## Methanococcus maripaludis lysA (Diaminopimelate decarboxylase) [Q6LXZ3]

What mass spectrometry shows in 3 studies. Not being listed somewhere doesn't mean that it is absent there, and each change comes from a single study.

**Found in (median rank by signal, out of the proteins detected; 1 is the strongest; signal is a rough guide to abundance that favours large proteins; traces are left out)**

cultured cells | no. 170 of 730 (3 studies, 150 to 380)
cultured cells (Methanococcus maripaludis with Desulfovibrio vulgaris) | no. 540 of 3000 (1 study)

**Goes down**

syntrophic coculture of Methanococcus maripaludis and Desulfovibrio vulgaris; HR2 coculture sample 300 vs ancestral coculture: 1.7-fold (n=5)
syntrophic coculture of Methanococcus maripaludis and Desulfovibrio vulgaris; HR2 coculture sample 1000 vs ancestral coculture: 3.8-fold (n=5)